AKR1C3 – Aldo-keto reductase family 1 member C3 in Chlorocebus sabaeus

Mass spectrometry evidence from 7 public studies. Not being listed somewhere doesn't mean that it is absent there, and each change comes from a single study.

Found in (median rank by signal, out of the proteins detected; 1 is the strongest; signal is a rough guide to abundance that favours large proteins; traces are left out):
Vero E6 cells  #200 of 5100 (2 studies, 4 to 400)
Vero E6 cells (Chlorocebus sabaeus with Severe acute respiratory syndrome coronavirus 2)  #280 of 2900 (6 studies, 18 to 510)
COS-7 cells  #2600 of 7900 (1 study)